# Bos taurus CD58 molecule (CD58)

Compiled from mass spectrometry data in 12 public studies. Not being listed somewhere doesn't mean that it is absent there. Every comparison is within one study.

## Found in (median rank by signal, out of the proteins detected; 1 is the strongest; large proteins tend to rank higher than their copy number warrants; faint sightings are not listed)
- cumulus cells [#430 of 2100 (1 study)]
- 4-6 cell embryo [#670 of 1600 (1 study)]
- 8-12 cell embryo [#690 of 1600 (1 study)]
- embryo [#760 of 1700 (1 study)]
- testis [#1200 of 4400 (1 study)]
- blastocyst [#1100 of 2000 (1 study)]
- myoblasts [#2400 of 4800 (1 study)]
- rumen epithelium [#2000 of 3000 (1 study)]
- kidney [#3100 of 5200 (1 study)]
- granulosa cells [#2800 of 4100 (1 study)]

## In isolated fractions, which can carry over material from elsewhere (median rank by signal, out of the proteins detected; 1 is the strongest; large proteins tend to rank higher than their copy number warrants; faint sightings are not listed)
- blood serum, filter-retained particles [#140 of 1100 (1 study)]
- rod outer segments, membranes [#660 of 2900 (1 study)]
- heart, mitochondria [#970 of 3500 (1 study)]

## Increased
- conventional differentiation medium vs undifferentiated myoblasts in myoblast medium [primary bovine myoblast lines derived from skeletal muscle and expanded in culture]: 1.8x (n=2)

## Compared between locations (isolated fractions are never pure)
- outer cortex region 1 vs outer cortex region 2 [insoluble fraction of lens cortex fiber cells from bovine lenses]: 2.8x lower (n=4)